# Metabolites identified in aqueous extracts of mouse footpads infected or uninfected with Leishmania major

Female BALB/c mice were infected in one rear footpad with Leishmania major, a protozoan parasite that causes cutaneous leishmaniasis. Seven weeks later, lesion tissue scraped from above the footpad bones and matched tissue from the uninfected footpad were collected. Polar metabolites were extracted with 50% methanol, analysed by reversed-phase LC-MS/MS in positive mode, and identified by matching fragment spectra to reference libraries. Infected and uninfected footpads are pooled here.

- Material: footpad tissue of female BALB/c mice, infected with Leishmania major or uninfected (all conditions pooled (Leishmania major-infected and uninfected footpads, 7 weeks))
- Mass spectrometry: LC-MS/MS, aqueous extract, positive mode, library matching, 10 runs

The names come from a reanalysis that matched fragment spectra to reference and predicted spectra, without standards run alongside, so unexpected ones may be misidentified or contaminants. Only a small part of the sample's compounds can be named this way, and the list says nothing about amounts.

- Tryptophan; found in 10 of 10 runs
- Urocanic acid; found in 9 of 10 runs
- Glutamine; found in 7 of 10 runs
- Histidine; found in 6 of 10 runs
- Phenylalanine; found in 5 of 10 runs
- Glutamic acid; found in 3 of 10 runs

Most of the identified compounds are amino acids, including tryptophan, histidine, phenylalanine, glutamine and glutamic acid. Urocanic acid, formed from histidine by histidase in the epidermis, is a characteristic component of skin and fits the skin-rich material sampled. The 10 runs come from only 5 mice, with an infected and an uninfected footpad from each, so they are not independent replicates.